Title: Caenorhabditis elegans Actin-depolymerizing factor 1, isoforms a/b (F53E2.2) [Q07750]

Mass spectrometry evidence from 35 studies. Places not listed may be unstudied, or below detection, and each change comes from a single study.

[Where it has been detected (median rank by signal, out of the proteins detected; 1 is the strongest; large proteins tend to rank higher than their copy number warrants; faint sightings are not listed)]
- embryo [#140 of 1900 (1 study)]
- gravid adult [#200 of 3400 (1 study)]
- whole body [#300 of 4900 (10 studies, middle half 240 to 440)]
- whole animal [#310 of 4300 (5 studies, 200 to 550)]
- whole organism [#360 of 4100 (6 studies, 200 to 2000)]
- adult worm [#300 of 2100 (1 study)]
- gonad [#370 of 2500 (1 study)]
- dauer larva [#470 of 3100 (1 study)]
- young adult [#470 of 3000 (4 studies, 270 to 560)]
- L4 larva [#540 of 3800 (2 studies, 520 to 550)]
- larva [#500 of 3300 (1 study)]
- whole worm [#360 of 1400 (1 study)]
- intestine [#500 of 2100 (1 study)]
- germline [#340 of 720 (1 study)]

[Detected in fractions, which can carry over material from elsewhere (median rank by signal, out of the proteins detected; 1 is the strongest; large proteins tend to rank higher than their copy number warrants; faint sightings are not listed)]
- whole-animal lysate, soluble fraction [#220 of 4000 (1 study)]
- L4 larva, mitochondria [#570 of 5900 (1 study)]
- whole animal, insoluble fraction [#580 of 3900 (1 study)]
- whole-animal lysate, insoluble fraction [#760 of 2700 (1 study)]